vps35 (Vacuolar protein sorting-associated protein 35), Xenopus tropicalis

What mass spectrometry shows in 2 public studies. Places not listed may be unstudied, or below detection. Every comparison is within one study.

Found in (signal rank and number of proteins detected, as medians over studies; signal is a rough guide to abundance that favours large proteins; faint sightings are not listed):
embryo | no. 580 of 1900 (1 study)
back skin | no. 620 of 2100 (1 study)
toe tip | no. 740 of 2300 (1 study)
toe tip with claw | no. 710 of 2100 (1 study)